RAB34 (Uncharacterized protein) in Gallus gallus

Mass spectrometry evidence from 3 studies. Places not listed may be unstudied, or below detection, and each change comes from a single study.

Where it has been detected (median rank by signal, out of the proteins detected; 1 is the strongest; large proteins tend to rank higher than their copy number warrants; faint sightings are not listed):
* midbrain | rank 3600 of 5800 (1 study)

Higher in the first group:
* day 6 vs day 1 of chondrogenic culture [chondrogenic micromass cultures from chicken embryonic limb bud chondroprogenitor cells]: 2× (n=3)

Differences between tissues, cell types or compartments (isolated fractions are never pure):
* migrasomes (collagen) vs cell body [Gallus gallus embryo cells]: 2.4× higher (n=3)